## Erythrocyte membrane protein band 4.1 like 3 (EPB41L3) in Macaca fascicularis

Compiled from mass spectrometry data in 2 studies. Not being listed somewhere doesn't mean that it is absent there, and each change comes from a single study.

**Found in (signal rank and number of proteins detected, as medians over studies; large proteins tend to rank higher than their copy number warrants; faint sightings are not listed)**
  spinal cord | rank 800 of 5200 (1 study)
  cerebral cortex | rank 1600 of 5300 (1 study)

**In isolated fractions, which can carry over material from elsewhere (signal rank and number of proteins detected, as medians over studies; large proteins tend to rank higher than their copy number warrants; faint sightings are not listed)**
  cerebral cortex, synaptosomes | rank 210 of 7900 (1 study)